## Protein content of an unstressed yeast strain expressing eIF4G1 as its only eIF4G [1-210 of 1054]

Saccharomyces cerevisiae has two paralogous eIF4G proteins, eIF4G1 (TIF4631) and eIF4G2 (TIF4632), which scaffold the cap-binding eIF4F complex during translation initiation. In this homogenic strain, built in the BY4742 background, eIF4G1 is the only isoform and is expressed at about the level of total eIF4G in wild-type cells. Whole-cell extracts were taken from exponentially growing cells in synthetic complete glucose medium without stress.

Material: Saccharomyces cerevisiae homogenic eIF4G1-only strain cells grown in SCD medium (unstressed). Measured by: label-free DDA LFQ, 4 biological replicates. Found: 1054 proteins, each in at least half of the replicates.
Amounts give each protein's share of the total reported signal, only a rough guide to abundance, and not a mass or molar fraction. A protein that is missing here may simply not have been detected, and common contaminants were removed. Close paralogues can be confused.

Gene	Accession	Description	Share (ppm)	Found in
TDH3	P00359	Glyceraldehyde-3-phosphate dehydrogenase 3	70000	4/4
TEF1	P02994	Elongation factor 1-alpha	44000	4/4
PDC1	P06169	Pyruvate decarboxylase isozyme 1	35000	4/4
ENO2	P00925	Enolase 2	29000	4/4
ADH1	P00330	Alcohol dehydrogenase 1	28000	4/4
CDC19	P00549	Pyruvate kinase 1	22000	4/4
RPS1B	P23248	Small ribosomal subunit protein eS1B	21000	4/4
TPI1	P00942	Triosephosphate isomerase	17000	4/4
PGK1	P00560	Phosphoglycerate kinase	16000	4/4
PYK2	P52489	Pyruvate kinase 2	12000	4/4
GPM1	P00950	Phosphoglycerate mutase 1	11000	4/4
FBA1	P14540	Fructose-bisphosphate aldolase	11000	4/4
SSA2	P10592	Heat shock protein SSA2	9600	4/4
RPS0B	P46654	Small ribosomal subunit protein uS2B	9400	4/4
RPS3	P05750	Small ribosomal subunit protein uS3	8100	4/4
SSB2	P40150	Ribosome-associated molecular chaperone SSB2	8000	4/4
ASC1	P38011	Small ribosomal subunit protein RACK1	7400	4/4
RPS11B/RPS11A	P0CX48	Small ribosomal subunit protein uS17B	7300	4/4
RPL16A	P26784	Large ribosomal subunit protein uL13A	7000	4/4
TSL1	P38427	Trehalose synthase complex regulatory subunit TSL1	7000	4/4
RPL4A	P10664	Large ribosomal subunit protein uL4A	6800	4/4
RPS13	P05756	Small ribosomal subunit protein uS15	6800	4/4
RPS15	Q01855	Small ribosomal subunit protein uS19	6700	4/4
RPL2B/RPL2A	P0CX46	Large ribosomal subunit protein uL2B	6600	4/4
EFT1	P32324	Elongation factor 2	6500	4/4
RPP0	P05317	Large ribosomal subunit protein uL10	6300	4/4
RPS18B/RPS18A	P0CX56	Small ribosomal subunit protein uS13B	6100	4/4
RPL6B	P05739	Large ribosomal subunit protein eL6B	6100	4/4
RPS8B/RPS8A	P0CX40	Small ribosomal subunit protein eS8B	6000	4/4
RPL26B	P53221	Large ribosomal subunit protein uL24B	5900	4/4
RPL18B/RPL18A	P0CX50	Large ribosomal subunit protein eL18B	5900	4/4
AHP1	P38013	Peroxiredoxin AHP1	5800	4/4
RPS9B	P05755	Small ribosomal subunit protein uS4B	5800	4/4
RPL16B	P26785	Large ribosomal subunit protein uL13B	5600	4/4
RPL17A	P05740	Large ribosomal subunit protein uL22A	5600	4/4
RPL8B	P29453	Large ribosomal subunit protein eL8B	5600	4/4
RPL20B/RPL20A	P0CX24	Large ribosomal subunit protein eL20B	5400	4/4
RPL13B	P40212	Large ribosomal subunit protein eL13B	5300	4/4
YEF3	P16521	Elongation factor 3A	5200	4/4
RPL23B/RPL23A	P0CX42	Large ribosomal subunit protein uL14B	5200	4/4
RPS27B/RPS27A	P38711	Small ribosomal subunit protein eS27B	5200	4/4
RPS16B/RPS16A	P0CX52	Small ribosomal subunit protein uS9B	5100	4/4
RPS6B/RPS6A	P0CX38	Small ribosomal subunit protein eS6B	5100	4/4
EFB1	P32471	Elongation factor 1-beta	5100	4/4
RPS5	P26783	Small ribosomal subunit protein uS7	5100	4/4
RPS14B	P39516	Small ribosomal subunit protein uS11B	5000	4/4
RPL12B/RPL12A	P0CX54	Large ribosomal subunit protein uL11B	5000	4/4
RPS2	P25443	Small ribosomal subunit protein uS5	5000	4/4
RPL11B/RPL11A	Q3E757	Large ribosomal subunit protein uL5B	5000	4/4
RPL5	P26321	Large ribosomal subunit protein uL18	4900	4/4
RPS22B/RPS22A	Q3E7Y3	Small ribosomal subunit protein uS8B	4900	4/4
RPL9A	P05738	Large ribosomal subunit protein uL6A	4800	4/4
RPS10A/RPS10B	Q08745	Small ribosomal subunit protein eS10A	4800	4/4
RPL21A	Q02753	Large ribosomal subunit protein eL21A	4800	4/4
RPS26A/RPS26B	P39938	Small ribosomal subunit protein eS26A	4800	4/4
RPN9	Q04062	26S proteasome regulatory subunit RPN9	4700	4/4
RPL7A	P05737	Large ribosomal subunit protein uL30A	4700	4/4
RPL14A	P36105	Large ribosomal subunit protein eL14A	4600	4/4
RPL1B/RPL1A	P0CX44	Large ribosomal subunit protein uL1B	4600	4/4
ACT1	P60010	Actin	4600	4/4
RPL15A	P05748	Large ribosomal subunit protein eL15A	4500	4/4
HSC82	P15108	ATP-dependent molecular chaperone HSC82	4500	4/4
RPS25A/RPS25B	Q3E792	Small ribosomal subunit protein eS25A	4500	4/4
RPL3	P14126	Large ribosomal subunit protein uL3	4400	4/4
TIF1	P10081	ATP-dependent RNA helicase eIF4A	4400	4/4
RPS12	P48589	Small ribosomal subunit protein eS12	4400	4/4
RPL30	P14120	Large ribosomal subunit protein eL30	4300	4/4
RPS20	P38701	Small ribosomal subunit protein uS10	4300	4/4
RPL19B/RPL19A	P0CX83	Large ribosomal subunit protein eL19	4300	4/4
RPL34A/RPL34B	P87262	Large ribosomal subunit protein eL34A	4200	4/4
RPS24B/RPS24A	P0CX32	Small ribosomal subunit protein eS24B	4100	4/4
RPL10	P41805	Large ribosomal subunit protein uL16	4100	4/4
TSA1	P34760	Peroxiredoxin TSA1	4100	4/4
RPL33A	P05744	Large ribosomal subunit protein eL33A	4100	4/4
RPS7B	P48164	Small ribosomal subunit protein eS7B	4000	4/4
RPL25	P04456	Large ribosomal subunit protein uL23	3800	4/4
RPS7A	P26786	Small ribosomal subunit protein eS7A	3800	4/4
RPS19B/RPS19A	P07281	Small ribosomal subunit protein eS19B	3800	4/4
RPS4B/RPS4A	P0CX36	Small ribosomal subunit protein eS4B	3700	4/4
TDH2	P00358	Glyceraldehyde-3-phosphate dehydrogenase 2	3700	4/4
ALD6	P54115	Magnesium-activated aldehyde dehydrogenase, cytosolic	3500	4/4
RPS17B/RPS17A	P14127	Small ribosomal subunit protein eS17B	3400	4/4
SAH1	P39954	Adenosylhomocysteinase	3300	4/4
RPG1	P38249	Eukaryotic translation initiation factor 3 subunit A	3200	4/4
PMA1/PMA2	P05030	Plasma membrane ATPase 1	3200	4/4
GSP1/GSP2	P32835	GTP-binding nuclear protein GSP1/CNR1	3200	4/4
RPL31A/RPL31B	P0C2H8	Large ribosomal subunit protein eL31A	3200	4/4
RPL27B/RPL27A	P0C2H7	Large ribosomal subunit protein eL27B	3200	4/4
RPL32	P38061	Large ribosomal subunit protein eL32	3100	4/4
PGI1	P12709	Glucose-6-phosphate isomerase	3100	4/4
HTB2/HTB1	P02294	Histone H2B.2	2900	4/4
GPP1	P41277	Glycerol-1-phosphate phosphohydrolase 1	2800	4/4
GLT1	Q12680	Glutamate synthase [NADH]	2800	4/4
SSB1	P11484	Ribosome-associated molecular chaperone SSB1	2700	4/4
RPS28A	Q3E7X9	Small ribosomal subunit protein eS28A	2700	4/4
RPS23B/RPS23A	P0CX30	Small ribosomal subunit protein uS12B	2700	4/4
RPS21A	P0C0V8	Small ribosomal subunit protein eS21A	2600	4/4
RPL24A	P04449	Large ribosomal subunit protein eL24A	2600	4/4
TKL1	P23254	Transketolase 1	2600	4/4
ARO8	P53090	Aromatic/aminoadipate aminotransferase 1	2500	4/4
PSA1	P41940	Mannose-1-phosphate guanyltransferase	2500	4/4
RPL43B/RPL43A	P0CX26	Large ribosomal subunit protein eL43B	2400	4/4
TMA19	P35691	Translationally-controlled tumor protein homolog	2400	4/4
SSE1	P32589	Heat shock protein homolog SSE1	2400	4/4
HHF1	P02309	Histone H4	2400	4/4
TY1B-ER1/TY1B-PR1	Q03612	Transposon Ty1-ER1 Gag-Pol polyprotein	2400	4/4
SOD1	P00445	Superoxide dismutase [Cu-Zn]	2400	4/4
HXK2	P04807	Hexokinase-2	2300	4/4
RPL36B	O14455	Large ribosomal subunit protein eL36B	2300	4/4
HHT1	P61830	Histone H3	2300	4/4
BMH1	P29311	Protein BMH1	2200	4/4
TEF4	P36008	Elongation factor 1-gamma 2	2200	4/4
RPL35B/RPL35A	P0CX85	Large ribosomal subunit protein uL29B	2200	4/4
TRX2	P22803	Thioredoxin-2	2200	4/4
RPS31/RPL40B/RPL40A/…	P05759	Ubiquitin-ribosomal protein eS31 fusion protein	2200	4/4
SAM2	P19358	S-adenosylmethionine synthase 2	2100	4/4
RPL28	P02406	Large ribosomal subunit protein uL15	2000	4/4
CPR1	P14832	Peptidyl-prolyl cis-trans isomerase	2000	4/4
ADO1	P47143	Adenosine kinase	2000	4/4
MET6	P05694	5-methyltetrahydropteroyltriglutamate--homocysteine methyltransferase	1900	4/4
HTA2/HTA1	P04912	Histone H2A.2	1900	4/4
RPP2A	P05319	Large ribosomal subunit protein P2A	1900	4/4
RPS1A	P33442	Small ribosomal subunit protein eS1A	1800	4/4
FAS1	P07149	Fatty acid synthase subunit beta	1700	4/4
URA1	P28272	Dihydroorotate dehydrogenase (fumarate)	1700	4/4
RPS30B/RPS30A	P0CX34	Small ribosomal subunit protein eS30B	1700	4/4
GND1	P38720	6-phosphogluconate dehydrogenase, decarboxylating 1	1700	4/4
SSA1	P10591	Heat shock protein SSA1	1700	4/4
RPL38	P49167	Large ribosomal subunit protein eL38	1600	4/4
YNL134C	P53912	Uncharacterized protein YNL134C	1600	4/4
VMA2	P16140	V-type proton ATPase subunit B	1500	4/4
RPL17B	P46990	Large ribosomal subunit protein uL22B	1400	4/4
SSD1	P24276	Protein SSD1	1400	3/4
ACC1	Q00955	Acetyl-CoA carboxylase	1400	4/4
FPR1	P20081	FK506-binding protein 1	1400	4/4
ARA1	P38115	D-arabinose dehydrogenase [NAD(P)+] heavy chain	1300	4/4
STM1	P39015	Suppressor protein STM1	1300	4/4
ILV5	P06168	Ketol-acid reductoisomerase, mitochondrial	1300	4/4
SSC1	P0CS90	Import motor subunit, mitochondrial	1200	4/4
POR1	P04840	Non-selective voltage-gated ion channel 1	1200	4/4
VMA1	P17255	V-type proton ATPase catalytic subunit A	1200	4/4
ENO1	P00924	Enolase 1	1200	4/4
SEC53	P07283	Phosphomannomutase	1200	4/4
PAB1	P04147	Polyadenylate-binding protein, cytoplasmic and nuclear	1200	4/4
ADH3	P07246	Alcohol dehydrogenase 3, mitochondrial	1200	4/4
ARF1	P11076	ADP-ribosylation factor 1	1200	4/4
IPP1	P00817	Inorganic pyrophosphatase	1100	4/4
OLA1	P38219	Obg-like ATPase 1	1100	4/4
PFK2	P16862	ATP-dependent 6-phosphofructokinase subunit beta	1100	4/4
GUA1	P38625	GMP synthase [glutamine-hydrolyzing]	1100	4/4
HSP60	P19882	Heat shock protein 60, mitochondrial	1100	4/4
SAM1	P10659	S-adenosylmethionine synthase 1	1100	4/4
GPD1	Q00055	Glycerol-3-phosphate dehydrogenase [NAD(+)] 1	1100	4/4
PDB1	P32473	Pyruvate dehydrogenase E1 component subunit beta, mitochondrial	1000	4/4
FAS2	P19097	Fatty acid synthase subunit alpha	1000	4/4
IMD3	P50095	Inosine-5'-monophosphate dehydrogenase 3	1000	4/4
CYS4	P32582	Cystathionine beta-synthase	990	4/4
OYE2	Q03558	NADPH dehydrogenase 2	960	4/4
BMH2	P34730	Protein BMH2	940	4/4
DED1	P06634	ATP-dependent RNA helicase DED1	930	4/4
SHM2	P37291	Serine hydroxymethyltransferase, cytosolic	930	4/4
EGD2	P38879	Nascent polypeptide-associated complex subunit alpha	930	4/4
ZUO1	P32527	Zuotin	900	4/4
PFK1	P16861	ATP-dependent 6-phosphofructokinase subunit alpha	900	4/4
HYP2	P23301	Eukaryotic translation initiation factor 5A-1	880	4/4
THS1	P04801	Threonine--tRNA ligase, cytoplasmic	870	4/4
CHC1	P22137	Clathrin heavy chain	840	4/4
GUK1	P15454	Guanylate kinase	830	4/4
ATP1	P07251	ATP synthase subunit alpha, mitochondrial	830	4/4
FUR1	P18562	Uracil phosphoribosyltransferase	820	4/4
HOM6	P31116	Homoserine dehydrogenase	820	4/4
TAL1	P15019	Transaldolase	790	4/4
SES1	P07284	Serine--tRNA ligase, cytoplasmic	790	4/4
TRP5	P00931	Tryptophan synthase	790	4/4
ADK1	P07170	Adenylate kinase	780	4/4
HAS1	Q03532	ATP-dependent RNA helicase HAS1	780	4/4
RIB4	P50861	6,7-dimethyl-8-ribityllumazine synthase	760	4/4
NOP2	P40991	25S rRNA (cytosine(2870)-C(5))-methyltransferase	760	4/4
SSZ1	P38788	Ribosome-associated complex subunit SSZ1	760	4/4
DPS1	P04802	Aspartate--tRNA ligase, cytoplasmic	750	4/4
KRS1	P15180	Lysine--tRNA ligase, cytoplasmic	750	4/4
CYS3	P31373	Cystathionine gamma-lyase	740	4/4
ARC1	P46672	tRNA-aminoacylation cofactor ARC1	740	4/4
LAT1	P12695	Dihydrolipoyllysine-residue acetyltransferase component of pyruvate dehydrogenase complex, mitochondrial	740	4/4
RPL33B	P41056	Large ribosomal subunit protein eL33B	710	4/4
CDC33	P07260	Eukaryotic translation initiation factor 4E	710	4/4
PET9	P18239	ADP,ATP carrier protein 2	710	4/4
RPL6A	Q02326	Large ribosomal subunit protein eL6A	700	4/4
RPS29A	P41057	Small ribosomal subunit protein uS14A	680	4/4
RPL22A	P05749	Large ribosomal subunit protein eL22A	680	4/4
GUS1	P46655	Glutamate--tRNA ligase, cytoplasmic	680	4/4
RNR4	P49723	Ribonucleoside-diphosphate reductase small chain 2	680	4/4
ERG10	P41338	Acetyl-CoA acetyltransferase	670	4/4
GRS1	P38088	Glycine--tRNA ligase 1, mitochondrial	670	4/4
SUB2	Q07478	ATP-dependent RNA helicase SUB2	670	4/4
GCD11	P32481	Eukaryotic translation initiation factor 2 subunit gamma	660	4/4
DED81	P38707	Asparagine--tRNA ligase, cytoplasmic	660	4/4
CDC60	P26637	Leucine--tRNA ligase, cytoplasmic	650	4/4
ALA1	P40825	Alanine--tRNA ligase, mitochondrial	630	4/4
YRA1	Q12159	RNA annealing protein YRA1	630	4/4
CDC48	P25694	Cell division control protein 48	630	4/4
CRN1	Q06440	Coronin-like protein	630	3/4
GLN1	P32288	Glutamine synthetase	610	4/4
RPL24B	P24000	Large ribosomal subunit protein eL24B	610	4/4
MMF1	P40185	Protein MMF1, mitochondrial	610	4/4
YDJ1	P25491	Mitochondrial protein import protein MAS5	600	4/4
SPE3	Q12074	Spermidine synthase SPE3	600	4/4
IMD4	P50094	Inosine-5'-monophosphate dehydrogenase 4	600	4/4
ACS2	P52910	Acetyl-coenzyme A synthetase 2	590	4/4
SAR1	P20606	Small COPII coat GTPase SAR1	590	4/4

Glycolytic enzymes, translation elongation factors and ribosomal proteins dominate the top of the list, which is typical for fermenting yeast. The peroxiredoxin AHP1 and the trehalose-metabolism regulator TSL1 also rank highly.